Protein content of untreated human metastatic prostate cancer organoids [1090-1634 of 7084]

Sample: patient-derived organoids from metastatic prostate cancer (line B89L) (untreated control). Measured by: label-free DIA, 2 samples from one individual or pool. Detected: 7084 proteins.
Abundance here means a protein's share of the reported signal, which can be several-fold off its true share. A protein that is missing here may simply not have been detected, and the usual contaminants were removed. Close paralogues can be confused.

| rank | gene name | abundance (%) |
| --- | --- | --- |
| 1090 | VPS29 | 0.015 |
| 1091 | ZFPL1 | 0.015 |
| 1092 | GMPS | 0.015 |
| 1093 | NDUFB7 | 0.015 |
| 1094 | USP14 | 0.015 |
| 1095 | STRAP | 0.015 |
| 1096 | RBBP4/RBBP7 | 0.015 |
| 1097 | SAR1A | 0.015 |
| 1098 | NPC2 | 0.015 |
| 1099 | LNPK | 0.015 |
| 1100 | SEPHS1 | 0.015 |
| 1101 | FUBP3 | 0.015 |
| 1102 | RCC1 | 0.015 |
| 1103 | EIF4B | 0.015 |
| 1104 | PAK2 | 0.015 |
| 1105 | STMN1 | 0.015 |
| 1106 | USP7 | 0.015 |
| 1107 | EEF1B2 | 0.015 |
| 1108 | MAP2K6 | 0.015 |
| 1109 | NDUFV2 | 0.015 |
| 1110 | NAPA | 0.015 |
| 1111 | ARPC1B | 0.015 |
| 1112 | DBNL | 0.014 |
| 1113 | TOMM40 | 0.014 |
| 1114 | TMEM263 | 0.014 |
| 1115 | AP1M1 | 0.014 |
| 1116 | EPCAM | 0.014 |
| 1117 | HNRNPH3 | 0.014 |
| 1118 | MTDH | 0.014 |
| 1119 | TFG | 0.014 |
| 1120 | NAGK | 0.014 |
| 1121 | NSUN5 | 0.014 |
| 1122 | XPO1 | 0.014 |
| 1123 | NAP1L4 | 0.014 |
| 1124 | GFPT1 | 0.014 |
| 1125 | SRRT | 0.014 |
| 1126 | JTB | 0.014 |
| 1127 | EGFR | 0.014 |
| 1128 | TMEM63A | 0.014 |
| 1129 | METAP1 | 0.014 |
| 1130 | FAF2 | 0.014 |
| 1131 | SARS1 | 0.014 |
| 1132 | SNTB1 | 0.014 |
| 1133 | DIAPH1 | 0.014 |
| 1134 | PAFAH1B3 | 0.014 |
| 1135 | EIF2S1 | 0.014 |
| 1136 | HMGCL | 0.014 |
| 1137 | LUC7L2 | 0.014 |
| 1138 | APEH | 0.014 |
| 1139 | SYNE2 | 0.014 |
| 1140 | ACOT9 | 0.014 |
| 1141 | CAST | 0.014 |
| 1142 | TRIQK | 0.014 |
| 1143 | ABHD10 | 0.014 |
| 1144 | PPIL3 | 0.014 |
| 1145 | CASZ1 | 0.014 |
| 1146 | NAGA | 0.014 |
| 1147 | MRPL15 | 0.014 |
| 1148 | NDUFB3 | 0.014 |
| 1149 | MYO1B | 0.014 |
| 1150 | MPC2 | 0.014 |
| 1151 | RNPS1 | 0.014 |
| 1152 | LSM6 | 0.014 |
| 1153 | TSPAN1 | 0.014 |
| 1154 | RBBP7 | 0.014 |
| 1155 | LUC7L/LUC7L2 | 0.014 |
| 1156 | CLINT1 | 0.014 |
| 1157 | MPST | 0.014 |
| 1158 | CTBP1 | 0.014 |
| 1159 | MRM1 | 0.014 |
| 1160 | KIF5B | 0.014 |
| 1161 | SH3GLB2 | 0.014 |
| 1162 | IPO5 | 0.014 |
| 1163 | OPA1 | 0.014 |
| 1164 | PPP3CB/PPP3CA | 0.014 |
| 1165 | GHITM | 0.014 |
| 1166 | PSMC3 | 0.014 |
| 1167 | ACOT13 | 0.014 |
| 1168 | FARSA | 0.014 |
| 1169 | SPCS2 | 0.014 |
| 1170 | CDC37 | 0.014 |
| 1171 | FAHD2A | 0.014 |
| 1172 | QARS1 | 0.014 |
| 1173 | SCYL1 | 0.014 |
| 1174 | NDUFA12 | 0.014 |
| 1175 | MYO1C | 0.014 |
| 1176 | SNX2 | 0.014 |
| 1177 | EIF4A3 | 0.014 |
| 1178 | TRAPPC3 | 0.014 |
| 1179 | PLOD3 | 0.014 |
| 1180 | C11orf54 | 0.014 |
| 1181 | EIF2AK2 | 0.014 |
| 1182 | SUN2 | 0.014 |
| 1183 | TPR | 0.014 |
| 1184 | BIRC2 | 0.014 |
| 1185 | NDUFB10 | 0.014 |
| 1186 | GNB1 | 0.014 |
| 1187 | GBA1 | 0.014 |
| 1188 | ARFIP1 | 0.014 |
| 1189 | CNOT9 | 0.014 |
| 1190 | BDH2 | 0.014 |
| 1191 | LPP | 0.014 |
| 1192 | SDHB | 0.014 |
| 1193 | GPS1 | 0.014 |
| 1194 | SLC1A5 | 0.014 |
| 1195 | PRPF19 | 0.014 |
| 1196 | ACOT1 | 0.014 |
| 1197 | PGRMC2 | 0.013 |
| 1198 | STK39 | 0.013 |
| 1199 | EIF3F | 0.013 |
| 1200 | RDH11 | 0.013 |
| 1201 | GFUS | 0.013 |
| 1202 | RAB18 | 0.013 |
| 1203 | GCHFR | 0.013 |
| 1204 | PPME1 | 0.013 |
| 1205 | BUB3 | 0.013 |
| 1206 | CSE1L | 0.013 |
| 1207 | TWF1 | 0.013 |
| 1208 | THYN1 | 0.013 |
| 1209 | NNT | 0.013 |
| 1210 | NDUFB11 | 0.013 |
| 1211 | PSMB6 | 0.013 |
| 1212 | CD59 | 0.013 |
| 1213 | ATP5MJ | 0.013 |
| 1214 | DDT | 0.013 |
| 1215 | TMEM43 | 0.013 |
| 1216 | UBA3 | 0.013 |
| 1217 | PEF1 | 0.013 |
| 1218 | GOLGA3 | 0.013 |
| 1219 | SRRM1 | 0.013 |
| 1220 | MAPK1 | 0.013 |
| 1221 | PSMD10 | 0.013 |
| 1222 | CISD2 | 0.013 |
| 1223 | DDX3X/DDX3Y | 0.013 |
| 1224 | RECQL | 0.013 |
| 1225 | CYB5A | 0.013 |
| 1226 | COPS2 | 0.013 |
| 1227 | RAB11B | 0.013 |
| 1228 | ATP6V0C | 0.013 |
| 1229 | P4HA2 | 0.013 |
| 1230 | ROMO1 | 0.013 |
| 1231 | COBLL1 | 0.013 |
| 1232 | DCTN2 | 0.013 |
| 1233 | AP1S1 | 0.013 |
| 1234 | RBX1 | 0.013 |
| 1235 | CYB5R1 | 0.013 |
| 1236 | SPATS2L | 0.013 |
| 1237 | CACYBP | 0.013 |
| 1238 | ARL8A/ARL8B | 0.013 |
| 1239 | SNRPB/SNRPN | 0.013 |
| 1240 | PCK2 | 0.013 |
| 1241 | ENSA | 0.013 |
| 1242 | ARPC1A | 0.013 |
| 1243 | EIF5B | 0.013 |
| 1244 | AP1G1 | 0.013 |
| 1245 | RBBP9 | 0.013 |
| 1246 | CCDC47 | 0.013 |
| 1247 | AIP | 0.013 |
| 1248 | TMEM33 | 0.013 |
| 1249 | DSG2 | 0.013 |
| 1250 | ESRP1 | 0.013 |
| 1251 | PACS1 | 0.013 |
| 1252 | EPS8L2 | 0.013 |
| 1253 | FAM3C | 0.013 |
| 1254 | MANF | 0.013 |
| 1255 | THOP1 | 0.013 |
| 1256 | ATP5MK | 0.012 |
| 1257 | SEPTIN10 | 0.012 |
| 1258 | UQCR10 | 0.012 |
| 1259 | COPS6 | 0.012 |
| 1260 | SF3B3 | 0.012 |
| 1261 | ASPH | 0.012 |
| 1262 | NIT2 | 0.012 |
| 1263 | NT5DC1 | 0.012 |
| 1264 | NSFL1C | 0.012 |
| 1265 | CARS2 | 0.012 |
| 1266 | ZNF22 | 0.012 |
| 1267 | PTPA | 0.012 |
| 1268 | TPP2 | 0.012 |
| 1269 | ACAA1 | 0.012 |
| 1270 | EMC7 | 0.012 |
| 1271 | GART | 0.012 |
| 1272 | ACAD9 | 0.012 |
| 1273 | TMT1A | 0.012 |
| 1274 | SEC16A | 0.012 |
| 1275 | UBQLN2 | 0.012 |
| 1276 | CPE | 0.012 |
| 1277 | RPA1 | 0.012 |
| 1278 | STAT3 | 0.012 |
| 1279 | NTPCR | 0.012 |
| 1280 | MRPL46 | 0.012 |
| 1281 | ACP1 | 0.012 |
| 1282 | PSMD1 | 0.012 |
| 1283 | GLUL | 0.012 |
| 1284 | IDE | 0.012 |
| 1285 | RCC2 | 0.012 |
| 1286 | BROX | 0.012 |
| 1287 | HDHD2 | 0.012 |
| 1288 | FECH | 0.012 |
| 1289 | BAX | 0.012 |
| 1290 | TOR1AIP1 | 0.012 |
| 1291 | SNRNP40 | 0.012 |
| 1292 | MRPL40 | 0.012 |
| 1293 | MRPL44 | 0.012 |
| 1294 | CAND2/CAND1 | 0.012 |
| 1295 | AUH | 0.012 |
| 1296 | PCNP | 0.012 |
| 1297 | RAE1 | 0.012 |
| 1298 | TMEM167A | 0.012 |
| 1299 | PSMD14 | 0.012 |
| 1300 | TUT7 | 0.012 |
| 1301 | GPX4 | 0.012 |
| 1302 | ARFGAP3 | 0.012 |
| 1303 | CNPY3 | 0.012 |
| 1304 | PIN1 | 0.012 |
| 1305 | UAP1 | 0.012 |
| 1306 | SNRPD1 | 0.012 |
| 1307 | RPS24 | 0.012 |
| 1308 | SH3BGRL | 0.012 |
| 1309 | GALNT7 | 0.012 |
| 1310 | SF3A1 | 0.012 |
| 1311 | ATP13A1 | 0.012 |
| 1312 | CUTA | 0.012 |
| 1313 | VKORC1 | 0.012 |
| 1314 | PRPS2 | 0.012 |
| 1315 | TXNRD2 | 0.012 |
| 1316 | ISOC1 | 0.012 |
| 1317 | MRPL13 | 0.012 |
| 1318 | DLG1 | 0.012 |
| 1319 | CAD | 0.012 |
| 1320 | SCRIB | 0.012 |
| 1321 | PEX11B | 0.012 |
| 1322 | CCT6B | 0.012 |
| 1323 | RAB5C | 0.012 |
| 1324 | SUGT1 | 0.012 |
| 1325 | ADK | 0.012 |
| 1326 | MT2A/MT1G | 0.012 |
| 1327 | CLU | 0.012 |
| 1328 | CRYZ | 0.012 |
| 1329 | PGAM5 | 0.012 |
| 1330 | RBM12 | 0.012 |
| 1331 | RFC3 | 0.012 |
| 1332 | LEMD2 | 0.011 |
| 1333 | GCA | 0.011 |
| 1334 | HUWE1 | 0.011 |
| 1335 | HEBP1 | 0.011 |
| 1336 | MRPL14 | 0.011 |
| 1337 | ADRM1 | 0.011 |
| 1338 | UBA2 | 0.011 |
| 1339 | CHTOP | 0.011 |
| 1340 | SELENOH | 0.011 |
| 1341 | AP1M2 | 0.011 |
| 1342 | CANT1 | 0.011 |
| 1343 | BZW1 | 0.011 |
| 1344 | AP2M1 | 0.011 |
| 1345 | ABHD12 | 0.011 |
| 1346 | PRKACA/PRKACB | 0.011 |
| 1347 | RNASET2 | 0.011 |
| 1348 | PURB | 0.011 |
| 1349 | ATP6V1A | 0.011 |
| 1350 | NSDHL | 0.011 |
| 1351 | VPS4A | 0.011 |
| 1352 | MAOB | 0.011 |
| 1353 | EIF4G2 | 0.011 |
| 1354 | NME3 | 0.011 |
| 1355 | PPIL1 | 0.011 |
| 1356 | KIF13B | 0.011 |
| 1357 | KRAS | 0.011 |
| 1358 | GOLPH3 | 0.011 |
| 1359 | PPP1R7 | 0.011 |
| 1360 | IDH3B | 0.011 |
| 1361 | FLOT2 | 0.011 |
| 1362 | COG7 | 0.011 |
| 1363 | XPOT | 0.011 |
| 1364 | RDX | 0.011 |
| 1365 | PRKAR1A | 0.011 |
| 1366 | MCEE | 0.011 |
| 1367 | PYM1 | 0.011 |
| 1368 | PTMA | 0.011 |
| 1369 | EIF3J | 0.011 |
| 1370 | UTRN | 0.011 |
| 1371 | ARFGEF3 | 0.011 |
| 1372 | SUPT16H | 0.011 |
| 1373 | DIAPH2 | 0.011 |
| 1374 | FKBP8 | 0.011 |
| 1375 | AGTRAP | 0.011 |
| 1376 | UGGT1 | 0.011 |
| 1377 | SNRPF | 0.011 |
| 1378 | UBE2M | 0.011 |
| 1379 | SAR1B | 0.011 |
| 1380 | MTREX | 0.011 |
| 1381 | RAB21 | 0.011 |
| 1382 | TWF2 | 0.011 |
| 1383 | MAP1S | 0.011 |
| 1384 | IAH1 | 0.011 |
| 1385 | SRSF6 | 0.011 |
| 1386 | APIP | 0.011 |
| 1387 | MIA3 | 0.011 |
| 1388 | ECPAS | 0.011 |
| 1389 | MX1 | 0.011 |
| 1390 | IGF2R | 0.011 |
| 1391 | POLDIP2 | 0.011 |
| 1392 | APPL1 | 0.011 |
| 1393 | SFXN2 | 0.011 |
| 1394 | PSME3 | 0.011 |
| 1395 | H1-10 | 0.011 |
| 1396 | EIF2B4 | 0.011 |
| 1397 | UFC1 | 0.011 |
| 1398 | NDUFA11 | 0.011 |
| 1399 | CBX5 | 0.011 |
| 1400 | MGMT | 0.011 |
| 1401 | MSH2 | 0.011 |
| 1402 | DYNC1LI2 | 0.011 |
| 1403 | MRPL24 | 0.011 |
| 1404 | DBI | 0.011 |
| 1405 | RBM3 | 0.011 |
| 1406 | NAPG | 0.011 |
| 1407 | ATL3 | 0.011 |
| 1408 | CMBL | 0.011 |
| 1409 | RAP1A | 0.011 |
| 1410 | GBF1 | 0.011 |
| 1411 | GMPPA | 0.011 |
| 1412 | TPM4 | 0.011 |
| 1413 | GET3 | 0.011 |
| 1414 | AK3 | 0.011 |
| 1415 | STK26 | 0.011 |
| 1416 | NDUFS8 | 0.011 |
| 1417 | RPS26 | 0.01 |
| 1418 | PSMC1 | 0.01 |
| 1419 | TOMM70 | 0.01 |
| 1420 | AP3B1 | 0.01 |
| 1421 | GSTA4 | 0.01 |
| 1422 | IPO7 | 0.01 |
| 1423 | PRRC1 | 0.01 |
| 1424 | CTSH | 0.01 |
| 1425 | EHD1 | 0.01 |
| 1426 | COG5 | 0.01 |
| 1427 | FKBP5 | 0.01 |
| 1428 | SMC3 | 0.01 |
| 1429 | BCLAF1 | 0.01 |
| 1430 | TMED5 | 0.01 |
| 1431 | ENOSF1 | 0.01 |
| 1432 | AGFG1 | 0.01 |
| 1433 | S100P | 0.01 |
| 1434 | CNPY2 | 0.01 |
| 1435 | NUP205 | 0.01 |
| 1436 | PDXP | 0.01 |
| 1437 | BAZ1B | 0.01 |
| 1438 | CROCC | 0.01 |
| 1439 | SIAE | 0.01 |
| 1440 | TAF1 | 0.01 |
| 1441 | VAMP8 | 0.01 |
| 1442 | SPCS3 | 0.01 |
| 1443 | CZIB | 0.01 |
| 1444 | PSMD12 | 0.01 |
| 1445 | RPF2 | 0.01 |
| 1446 | HAGH | 0.01 |
| 1447 | TRIP12 | 0.01 |
| 1448 | PFN2 | 0.01 |
| 1449 | AK4 | 0.01 |
| 1450 | DNAJA2 | 0.01 |
| 1451 | ENY2 | 0.01 |
| 1452 | CPSF7 | 0.01 |
| 1453 | TIMM50 | 0.01 |
| 1454 | PLEKHA2 | 0.01 |
| 1455 | CEPT1 | 0.01 |
| 1456 | CISD1 | 0.01 |
| 1457 | PLBD2 | 0.01 |
| 1458 | SSRP1 | 0.01 |
| 1459 | SOD2 | 0.01 |
| 1460 | MYO18A | 0.01 |
| 1461 | CLPB | 0.01 |
| 1462 | KDELR1 | 0.01 |
| 1463 | SEC23IP | 0.01 |
| 1464 | SNRPA1 | 0.01 |
| 1465 | VTA1 | 0.01 |
| 1466 | EPB41L1 | 0.01 |
| 1467 | SEC13 | 0.01 |
| 1468 | GRPEL1 | 0.01 |
| 1469 | GLYATL3 | 0.01 |
| 1470 | TCOF1 | 0.01 |
| 1471 | IMPACT | 0.01 |
| 1472 | CDIPT | 0.01 |
| 1473 | PBDC1 | 0.01 |
| 1474 | MRPS30 | 0.01 |
| 1475 | EBAG9 | 0.01 |
| 1476 | COX20 | 0.01 |
| 1477 | STT3A | 0.01 |
| 1478 | SGTA | 0.0099 |
| 1479 | ACSS1 | 0.0099 |
| 1480 | RTRAF | 0.0099 |
| 1481 | AGK | 0.0099 |
| 1482 | GM2A | 0.0099 |
| 1483 | CLDN3 | 0.0099 |
| 1484 | NEDD4/NEDD4L | 0.0099 |
| 1485 | MCU | 0.0099 |
| 1486 | SHMT1 | 0.0099 |
| 1487 | MCCC2 | 0.0099 |
| 1488 | PRPF31 | 0.0099 |
| 1489 | WIPI2 | 0.0099 |
| 1490 | ETF1 | 0.0098 |
| 1491 | GNG5 | 0.0098 |
| 1492 | HARS1 | 0.0098 |
| 1493 | CPNE1 | 0.0098 |
| 1494 | ARFGEF2 | 0.0098 |
| 1495 | MAT2A | 0.0098 |
| 1496 | DNAJB11 | 0.0098 |
| 1497 | EIF2B3 | 0.0098 |
| 1498 | NIF3L1 | 0.0098 |
| 1499 | CCAR1 | 0.0097 |
| 1500 | FAM98B | 0.0097 |
| 1501 | YBX1 | 0.0097 |
| 1502 | LARP1 | 0.0097 |
| 1503 | NQO2 | 0.0097 |
| 1504 | ARPIN | 0.0097 |
| 1505 | PREB | 0.0097 |
| 1506 | FTL | 0.0097 |
| 1507 | CETN2 | 0.0097 |
| 1508 | ACOX3 | 0.0096 |
| 1509 | AARS2 | 0.0096 |
| 1510 | YKT6 | 0.0096 |
| 1511 | CIAPIN1 | 0.0096 |
| 1512 | TACSTD2 | 0.0096 |
| 1513 | GCDH | 0.0096 |
| 1514 | SNTB2 | 0.0096 |
| 1515 | DDRGK1 | 0.0096 |
| 1516 | HINT2 | 0.0096 |
| 1517 | HECTD3 | 0.0095 |
| 1518 | WDR77 | 0.0095 |
| 1519 | MOB1B/MOB1A | 0.0095 |
| 1520 | DAP3 | 0.0095 |
| 1521 | PEA15 | 0.0095 |
| 1522 | RGS10 | 0.0095 |
| 1523 | CYFIP1 | 0.0095 |
| 1524 | SH3BP4 | 0.0095 |
| 1525 | USP39 | 0.0095 |
| 1526 | LRRC47 | 0.0095 |
| 1527 | CEL | 0.0095 |
| 1528 | CUL3 | 0.0094 |
| 1529 | RNF31 | 0.0094 |
| 1530 | PSMB3 | 0.0094 |
| 1531 | DDX46 | 0.0094 |
| 1532 | TMA7 | 0.0094 |
| 1533 | MMAA | 0.0094 |
| 1534 | TIMM44 | 0.0094 |
| 1535 | PICALM | 0.0094 |
| 1536 | BPNT2 | 0.0093 |
| 1537 | TNKS1BP1 | 0.0093 |
| 1538 | SEC62 | 0.0093 |
| 1539 | DCTN3 | 0.0093 |
| 1540 | SWAP70 | 0.0093 |
| 1541 | DNM1 | 0.0093 |
| 1542 | CKAP5 | 0.0093 |
| 1543 | UBE2Z | 0.0093 |
| 1544 | PIGK | 0.0093 |
| 1545 | CTBP2 | 0.0093 |
| 1546 | GOLGA2 | 0.0093 |
| 1547 | UBTF | 0.0092 |
| 1548 | CNP | 0.0092 |
| 1549 | DERL1 | 0.0092 |
| 1550 | STAMBP | 0.0092 |
| 1551 | AKAP9 | 0.0092 |
| 1552 | SAMM50 | 0.0092 |
| 1553 | RAB5A | 0.0092 |
| 1554 | RAB27B | 0.0092 |
| 1555 | PPIC | 0.0092 |
| 1556 | PDIA5 | 0.0092 |
| 1557 | FAH | 0.0092 |
| 1558 | M6PR | 0.0092 |
| 1559 | ARL8B | 0.0092 |
| 1560 | IST1 | 0.0092 |
| 1561 | PDCD10 | 0.0092 |
| 1562 | GPRC5A | 0.0091 |
| 1563 | PPP6C | 0.0091 |
| 1564 | RANBP3 | 0.0091 |
| 1565 | HINT3 | 0.0091 |
| 1566 | PKP3 | 0.0091 |
| 1567 | TSTD1 | 0.0091 |
| 1568 | SNX5 | 0.0091 |
| 1569 | RPRD1B | 0.0091 |
| 1570 | ACACA | 0.0091 |
| 1571 | ZNF207 | 0.0091 |
| 1572 | CD151 | 0.0091 |
| 1573 | DENR | 0.0091 |
| 1574 | NUP43 | 0.0091 |
| 1575 | AP3D1 | 0.009 |
| 1576 | MVD | 0.009 |
| 1577 | FARP1 | 0.009 |
| 1578 | PSMD9 | 0.009 |
| 1579 | TMOD3 | 0.009 |
| 1580 | HMGN5 | 0.009 |
| 1581 | ENOPH1 | 0.009 |
| 1582 | MRPS16 | 0.009 |
| 1583 | STX7 | 0.009 |
| 1584 | RBM4B/RBM4 | 0.009 |
| 1585 | UCHL3 | 0.009 |
| 1586 | GALE | 0.009 |
| 1587 | CCDC124 | 0.009 |
| 1588 | RIDA | 0.0089 |
| 1589 | DYNC1I2 | 0.0089 |
| 1590 | SAE1 | 0.0089 |
| 1591 | DHCR24 | 0.0089 |
| 1592 | CRKL | 0.0089 |
| 1593 | PRMT5 | 0.0089 |
| 1594 | TCEAL3 | 0.0089 |
| 1595 | UFD1 | 0.0089 |
| 1596 | PRPF3 | 0.0089 |
| 1597 | AGFG2 | 0.0089 |
| 1598 | PPOX | 0.0089 |
| 1599 | TMED1 | 0.0089 |
| 1600 | ATXN10 | 0.0089 |
| 1601 | PACSIN3 | 0.0089 |
| 1602 | CHD4 | 0.0089 |
| 1603 | QDPR | 0.0088 |
| 1604 | COX5B | 0.0088 |
| 1605 | SNRPD3 | 0.0088 |
| 1606 | DDI2 | 0.0088 |
| 1607 | SLC35A4 | 0.0088 |
| 1608 | COG2 | 0.0088 |
| 1609 | ITPR2 | 0.0088 |
| 1610 | SHTN1 | 0.0088 |
| 1611 | COPS3 | 0.0088 |
| 1612 | TCERG1 | 0.0088 |
| 1613 | GAMT | 0.0088 |
| 1614 | SSH3 | 0.0088 |
| 1615 | SUN1 | 0.0088 |
| 1616 | NDUFS4 | 0.0088 |
| 1617 | SPTBN2 | 0.0088 |
| 1618 | PLOD1 | 0.0088 |
| 1619 | DDX60 | 0.0088 |
| 1620 | ATP6V1B1/ATP6V1B2 | 0.0088 |
| 1621 | TBC1D15 | 0.0087 |
| 1622 | SBDS | 0.0087 |
| 1623 | PLSCR1 | 0.0087 |
| 1624 | SNX6 | 0.0087 |
| 1625 | POLR1C | 0.0087 |
| 1626 | XPO7 | 0.0087 |
| 1627 | L2HGDH | 0.0087 |
| 1628 | TACO1 | 0.0087 |
| 1629 | SACM1L | 0.0087 |
| 1630 | CARM1 | 0.0087 |
| 1631 | ZKSCAN1 | 0.0087 |
| 1632 | PNPT1 | 0.0087 |
| 1633 | MYEF2 | 0.0087 |
| 1634 | NPTN | 0.0087 |